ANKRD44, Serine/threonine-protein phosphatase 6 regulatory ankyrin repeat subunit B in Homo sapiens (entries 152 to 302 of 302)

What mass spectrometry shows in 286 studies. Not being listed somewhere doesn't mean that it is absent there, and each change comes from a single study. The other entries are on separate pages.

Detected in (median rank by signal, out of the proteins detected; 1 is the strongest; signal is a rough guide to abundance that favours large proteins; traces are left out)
  germinal vesicle oocytes [#3600 of 6000 (1 study)]
  RS4;11 cells [#3500 of 5800 (1 study)]
  bone marrow mesenchymal stem cells [#3400 of 5500 (2 studies, 2100 to 4700)]
  AMO-1 cells [#3300 of 5300 (1 study)]
  HT-1080 cells [#4200 of 8200 (1 study)]
  A549 cells [#4200 of 8200 (1 study)]
  midbrain organoids [#3700 of 6300 (1 study)]
  PC-3 cells [#4000 of 7500 (1 study)]
  cerebral organoids [#4100 of 7800 (1 study)]
  craniopharyngioma [#3400 of 5300 (1 study)]
  KBM-7 cells [#4100 of 7500 (1 study)]
  HFFF-TERT fibroblasts (Homo sapiens with human cytomegalovirus) [#4000 of 7300 (1 study)]
  white matter [#4000 of 6900 (1 study)]
  SK-N-BE(2) cells [#3600 of 5600 (1 study)]
  U2OS cells [#4200 of 7700 (4 studies, 3700 to 6800)]
  hippocampal graft (Homo sapiens with Mus musculus) [#4200 of 7600 (1 study)]
  mesangial cells [#4000 of 6800 (1 study)]
  iPSC-derived astrocytes (Homo sapiens with JC polyomavirus) [#4200 of 7600 (1 study)]
  ovarian tumor [#4000 of 6800 (2 studies, 4000 to 4100)]
  SK-N-BE(2) cells (Homo sapiens with Human alphaherpesvirus 3) [#3700 of 5600 (1 study)]
  KCNR cells [#4600 of 8700 (1 study)]
  vertebra [#3800 of 5700 (1 study)]
  iPSC-derived dopaminergic neurons [#4700 of 8800 (1 study)]
  LS180 cells [#5200 of 11000 (1 study)]
  MDA-MB-468 cells [#4700 of 8800 (2 studies, 4400 to 5000)]
  SK-MEL-2 cells [#4100 of 6600 (1 study)]
  RC-K8 cells [#4500 of 7800 (1 study)]
  colon organoids [#4200 of 6800 (1 study)]
  pelvis [#3800 of 5400 (1 study)]
  LX-2 cells [#4400 of 7300 (2 studies, 4300 to 4500)]
  MCF7 cells [#4700 of 8300 (1 study)]
  SNU-423 cells [#4200 of 6600 (1 study)]
  hepatic stellate cells [#4200 of 6400 (1 study)]
  LM2 cells [#4500 of 7400 (1 study)]
  AsPC-1 cells [#4300 of 6700 (1 study)]
  glioblastoma cells [#4900 of 8700 (2 studies, 3800 to 6100)]
  Ewing sarcoma cells [#4600 of 7300 (1 study)]
  BE(2)-C cells [#4600 of 7400 (1 study)]
  induced pluripotent stem cells [#4800 of 7900 (1 study)]
  U-87 MG cells [#4700 of 7400 (1 study)]
  lentoid bodies [#5100 of 8700 (1 study)]
  osteoblasts [#4600 of 7100 (1 study)]
  pericytes [#4400 of 6500 (1 study)]
  pericytes (Homo sapiens with Severe acute respiratory syndrome coronavirus 2) [#4500 of 6500 (1 study)]
  osteosarcoma cells [#4700 of 7100 (1 study)]
  TT cells [#5100 of 8100 (1 study)]
  TIG-3 cells [#4600 of 6700 (1 study)]
  K562 cells [#5000 of 7700 (3 studies, 4000 to 5600)]
  MIA PaCa-2 cells [#4800 of 7000 (1 study)]
  GSC456 glioblastoma stem cells [#4800 of 7000 (1 study)]
  LPS141 cells [#5300 of 8200 (1 study)]
  OPM-2 cells [#5200 of 8100 (1 study)]
  HEK293 cells [#5600 of 9000 (3 studies, 3400 to 6200)]
  LNCaP cells [#5600 of 8800 (1 study)]
  PANC-1 cells [#5500 of 8400 (3 studies, 3900 to 5600)]
  HCT116 cells [#6300 of 11000 (1 study)]
  valve interstitial cells [#5300 of 7600 (1 study)]
  Mast97 cells [#5700 of 8700 (1 study)]
  ARPE-19 cells [#5600 of 8300 (1 study)]
  A375 cells [#5700 of 8600 (2 studies, 5500 to 6000)]
  iPSC-derived neural cells [#5700 of 8300 (1 study)]
  NCI-H660 cells [#6100 of 9500 (1 study)]
  MAST109 cells [#6000 of 8700 (1 study)]
  MDA-MB-231 cells [#6400 of 9500 (2 studies, 6300 to 6500)]

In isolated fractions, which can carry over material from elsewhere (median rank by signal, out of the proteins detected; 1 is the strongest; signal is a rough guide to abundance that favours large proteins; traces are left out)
  primary NK cells, extracellular vesicles [#280 of 1700 (1 study)]
  metastatic melanoma tissue, extracellular vesicles [#1300 of 6000 (1 study)]

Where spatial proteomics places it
  cytosol [NCI-H1975 cells, NCI-H2009 cells, NCI-H727 cells, HEK293 cells]
  cytosol, including cytoskeleton [HCC827 cells, MCF7 cells, NCI-H322 cells]

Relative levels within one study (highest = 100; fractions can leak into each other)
  skin cancer cell lines 100, haematopoietic and lymphoid cancer cell lines 96, kidney cancer cell lines 57, bone cancer cell lines 47, down to esophagus cancer cell lines 17
  HCC70 cells 100, MCF7 cells 84, HCC1569 cells 80, BT-549 cells 68, down to HCC1187 cells 39
  MDA-MB-157 cells 100, MCF7 cells 75, HCC1143 cells 72, HCC38 cells 69, down to CAL-51 cells 36
  Kupffer cells 100, hepatic stellate cells 13, hepatocytes 4
  EBV B lymphoblastoid cells cell surface 100, REH cells cell surface 45, BEL-1 cells cell surface 40, TOM-1 cells cell surface 40, down to KOPN-8 cells cell surface 34
  OCI-AML3 cells 100, EOL-1 cells 99, SD-1 cells 89, MM1 cells 75, down to Kasumi-1 cells 8
  TALL-104 cells 100, CCRF-HSB-2 cells 57, COG-LL-394h cells 55, COG-LL-317 cells 40, down to SEM cells 5
  Kasumi-10 cells 100, MN-60 cells 51, COG-LL-394h cells 48, COG-LL-332h cells 44, down to ALL-PO cells 7
  COR-L24 cells 100, TT cells 28
  Jurkat cells 100, SK-N-AS cells 48, HEK293T cells 25, CAL-33 cells 20
  SK-MEL-2 cells 100, LPS141 cells 40, Jurkat cells 37, SK-MEL-147 cells 28, down to MCF7 cells 13
  NOMO-1 cells 100, K562 cells 48, MOLM-16 cells 31

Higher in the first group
  TGS1 knockdown vs control shRNA, in human acute myeloid leukaemia cells: 1.5-fold (n=3)
  osteogenic induction for 14 days vs growth medium (day 0), mock control cells, in human ASC/TERT1 adipose-derived mesenchymal stem cells carrying an empty vector: 7.5-fold (n=3)
  osteogenic induction for 14 days vs growth medium (day 0), control shRNA cells, in human ASC/TERT1 adipose-derived mesenchymal stem cells carrying a control shRNA vector: 8.6-fold (n=3)
  cortical organoids (IDMA medium) vs undifferentiated iPSCs, in 10-week cortical organoids differentiated from human induced pluripotent stem cells vs human induced pluripotent stem cells (UCLiOO017-A-1 line): quantified only in IDMA organoid (n=3)
  cortical organoids (BrainPhys medium) vs undifferentiated iPSCs, in 10-week cortical organoids differentiated from human induced pluripotent stem cells vs human induced pluripotent stem cells (UCLiOO017-A-1 line): quantified only in BrainPhys organoid (n=3)
  embryoid body differentiation vs undifferentiated stem cells, in embryoid bodies differentiated from human H9 embryonic stem cells vs human H9 embryonic stem cells: 1.3-fold (n=3)
  gefitinib-resistant HCC827/GR vs parental HCC827, in human HCC827 lung adenocarcinoma cells: quantified only in GR resistant (n=3)
  14 days on 2D polystyrene vs day 0, in CD34-positive hematopoietic stem cells from mobilized peripheral blood of healthy donors, expanded in vitro: 1.7-fold (n=4)
  14 days on 3D PDMS scaffolds vs day 0, in CD34-positive hematopoietic stem cells from mobilized peripheral blood of healthy donors, expanded in vitro: 1.8-fold (n=4)
  sodium butyrate (0.5 mM, 5 days) vs undifferentiated, in human HL-60 clone 15 cells: 1.5-fold (n=4)
  sodium butyrate plus IL-5 (5 days) vs undifferentiated, in human HL-60 clone 15 cells: 1.7-fold (n=4)
  PSTK knockout vs wild type, in human HT-1080 cells: 3.1-fold (n=5)
  PSTK knockout vs wild type, both treated with BSO, in human HT-1080 cells: 1.7-fold (n=5)
  MERS-CoV infection (24 h) vs mock, in human Huh7 hepatoma cells: 1.4-fold (n=3)
  serum starvation (0.01% FBS, 1 day) vs complete medium, in proliferative early-passage human IMR90 lung fibroblasts: 1.8-fold (n=3)
  hydrogen peroxide (2 h, lysed 24 h later) vs untreated, in proliferative early-passage human IMR90 lung fibroblasts: 1.6-fold (n=3)
  day 1 vs day 0 of neuronal differentiation, in H9 human embryonic stem cells differentiating into induced neurons by NGN2 induction: 3.3-fold (n=2)
  day 2 vs day 0 of neuronal differentiation, in H9 human embryonic stem cells differentiating into induced neurons by NGN2 induction: 5-fold (n=2)
  day 4 vs day 0 of neuronal differentiation, in H9 human embryonic stem cells differentiating into induced neurons by NGN2 induction: 7.7-fold (n=2)
  day 6 vs day 0 of neuronal differentiation, in H9 human embryonic stem cells differentiating into induced neurons by NGN2 induction: 7.2-fold (n=2); this study has 3 more such comparisons
  day 7 of neuronal induction vs undifferentiated iPSCs, in human iPSC-derived cells carrying doxycycline-inducible NGN2, cultured feeder-free: quantified only in Day 7 neurons (n=3)
  day 14 of neuronal induction vs undifferentiated iPSCs, in human iPSC-derived cells carrying doxycycline-inducible NGN2, cultured feeder-free: quantified only in Day 14 neurons (n=3)
  day 21 of neuronal differentiation vs undifferentiated iPSCs, in human KOLF2.1J iPSCs differentiated into neurons in culture: quantified only in day 21 (n=5)
  day 28 of neuronal differentiation vs undifferentiated iPSCs, in human KOLF2.1J iPSCs differentiated into neurons in culture: quantified only in day 28 (n=5)
  differentiation day 2 (48 h) vs proliferating myoblasts (day -1), in immortalized human KM155C25 skeletal muscle satellite cells: 1.6-fold (n=3)
  differentiation day 3 (72 h) vs proliferating myoblasts (day -1), in immortalized human KM155C25 skeletal muscle satellite cells: 2-fold (n=3)
  differentiation day 4 (96 h) vs proliferating myoblasts (day -1), in immortalized human KM155C25 skeletal muscle satellite cells: 2-fold (n=3)
  hepatocellular carcinoma tumor vs adjacent non-tumor tissue, in liver tissue from patients with hepatocellular carcinoma: 1.6-fold (n=124)
  long-term estrogen-deprived (LTED) cells in their own estrogen-free medium vs parental cells in normal medium, in human MCF7 breast cancer cells: 3.3-fold (n=3)
  tamoxifen-resistant (TAMR) cells with 4-hydroxytamoxifen vs parental cells in normal medium, in human MCF7 breast cancer cells: 1.8-fold (n=3)
  IGF1 supplementation vs none, day 5 of differentiation, in primary human myotubes differentiated in culture from skeletal muscle myoblasts in serum-free medium: 1.9-fold (n=4)
  IGF1 supplementation vs none, day 7 of differentiation, in primary human myotubes differentiated in culture from skeletal muscle myoblasts in serum-free medium: 1.9-fold (n=4)
  IGF1 supplementation vs none, day 8 of differentiation, in primary human myotubes differentiated in culture from skeletal muscle myoblasts in serum-free medium: 2.1-fold (n=4)
  IGF1 supplementation vs none, day 9 of differentiation, in primary human myotubes differentiated in culture from skeletal muscle myoblasts in serum-free medium: 2-fold (n=4); this study has 2 more such comparisons
  ZNF217 knockout vs wild type, in human RC-K8 lymphoma cell clones: 1.9-fold (n=4)
  day 18 vs day 0 of neuronal induction, 2D culture, in human ReNcell neural stem cells differentiated into neurons: 1.4-fold (n=2)
  day 18 vs day 0 of neuronal induction, 3D culture, in human ReNcell neural stem cells differentiated into neurons: 1.4-fold (n=2)
  palbociclib alone (enlarged) vs palbociclib plus Torin1 for 6 days, in human RPE1 cells arrested in G1 with palbociclib: 1.4-fold (n=3)
  2 days after wounding vs 1 day after wounding, in full-thickness skin biopsies from leg wounds of healthy older adults: 2.1-fold (n=14)
  7 days after wounding vs 1 day after wounding, in full-thickness skin biopsies from leg wounds of healthy older adults: 1.9-fold (n=14)
  periprosthetic joint infection vs non-infectious arthroplasty failure, in sonicate fluid from arthroplasty components removed at revision surgery from people: 3.5-fold (n=24)
  day 60 vs day 40, in intact dorsal forebrain-enriched telencephalic organoids grown from human H9 embryonic stem cells: 1.6-fold (n=3)
  Semliki Forest virus infection vs mock, in human THP-1 cells: 1.9-fold (n=4)

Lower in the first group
  EBV infection (2 days) vs uninfected, in primary B cells isolated from human peripheral blood and cultured: 1.6-fold (n=3)
  EBV infection (4 days) vs uninfected, in primary B cells isolated from human peripheral blood and cultured: 2-fold (n=3)
  EBV infection (7 days) vs uninfected, in primary B cells isolated from human peripheral blood and cultured: 2-fold (n=3)
  EBV infection (14 days) vs uninfected, in primary B cells isolated from human peripheral blood and cultured: 2-fold (n=3)
  EBV infection (28 days) vs uninfected, in primary B cells isolated from human peripheral blood and cultured: 2.1-fold (n=3)
  ARDS vs healthy control, in sorted CD14++CD16- classical blood monocytes of adults: 2.5-fold (n=4)
  hypoxia (1% O2, 1 week) vs normoxia (21% O2), in human HEK293 wild-type cells: 1.9-fold (n=3)
  iPSC 201B7 vs parental dermal fibroblasts, in human induced pluripotent stem cells 201B7 vs human dermal fibroblasts HDF1388 in culture: quantified only in Fibroblasts (n=3)
  chronic BRAF-inhibitor resistant vs parental, both DMSO-treated, in human K029A melanoma cells: 5.3-fold (n=3)
  retinoic acid in 10% FBS for 6 days vs undifferentiated, in human SH-SY5Y neuroblastoma cells: 2.1-fold (n=3)
  ELX/TEZ/IVA treatment vs baseline before treatment, in sputum of people with cystic fibrosis: 1.5-fold (n=23)
  chronic vs acute stimulation at day 6, in in vitro stimulated primary human T cells: 1.6-fold (n=3)
  chronic vs acute stimulation at day 8, in in vitro stimulated primary human T cells: 1.9-fold (n=3)
  TBXT-inhibiting DARPin D4 vs control DARPin E3_5, both with non-targeting sgRNA, in human UM-Chor1 chordoma cells expressing Cas9: 2.1-fold (n=3)
  TBXT-inhibiting DARPin D4 vs control DARPin E3_5, both with IGFBP3 knockout, in human UM-Chor1 chordoma cells expressing Cas9: 1.7-fold (n=3)

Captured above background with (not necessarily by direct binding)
  PLK1-3HA pull-down vs control pull-down, in anti-HA pull-downs from human cultured cells arrested in mitosis with nocodazole and treated with BI-2536: quantified only in PLK1-3HA (n=6)
  PSMA4-miniTurbo pull-down vs miniTurbo-only control pull-down, both untreated, in streptavidin pull-downs of biotinylated proteins from human HEK293 (Flp-In T-REx) cells expressing PSMA4-miniTurbo vs streptavidin pull-downs of biotinylated proteins from human HEK293 (Flp-In T-REx) cells expressing miniTurbo alone: 2.5-fold (n=4)
  UltraID-MALT1 wild type vs UltraID-P2A-MALT1 control, in streptavidin pull-downs of biotin-labelled proteins from MALT1-knockout Jurkat cells reconstituted with UltraID constructs: quantified only in UltraID-MALT1 wt (n=3)
  BRCA1 lacking exon 11 pull-down vs empty vector pull-down, in anti-TY-1 pull-downs from human RPE1 hTERT TP53-/- BRCA1-/- cells with dox-inducible BRCA1 constructs: quantified only in BRCA1 delta11 (n=3)
  HA-NPHP4 wild-type pull-down vs HA-GFP alone, in anti-HA pull-downs from human SK-N-BE2 neuroblastoma cells expressing HA-tagged proteins: quantified only in NPHP4 WT (n=4)
  HA-NPHP4 S862N pull-down vs HA-GFP alone, in anti-HA pull-downs from human SK-N-BE2 neuroblastoma cells expressing HA-tagged proteins: quantified only in NPHP4 S862N (n=4)

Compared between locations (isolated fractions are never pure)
  immune-enriched vs tumor-enriched cellular neighborhood, in archival FFPE triple-negative breast cancer tissue, laser-microdissected cellular neighborhoods: quantified only in immune-enriched (n=4)
  nucleus vs cytosol, resting cells, in Homo sapiens CD4+ T cells: 4.9-fold lower (n=3)
  membrane/organelle fraction vs cytosol, resting cells, in Homo sapiens CD4+ T cells: 3.7-fold lower (n=3)
  FOXJ1-positive vs FOXJ1-negative epithelium, in laser-microdissected epithelial cells from human fallopian tube lesions and high-grade serous carcinoma: 1.8-fold higher (n=25)
  low-density vs normal-density neutrophils, both from G-CSF-treated donors, in Homo sapiens: 2.4-fold lower (n=6)
  RS4;11 B-ALL cells vs EBV B lymphoblastoid cells, in Homo sapiens cell surface: quantified only in EBV B cells (n=3)
  fibroblast-like synoviocytes vs mesenchymal stromal cells, in Homo sapiens: 3-fold lower (n=5)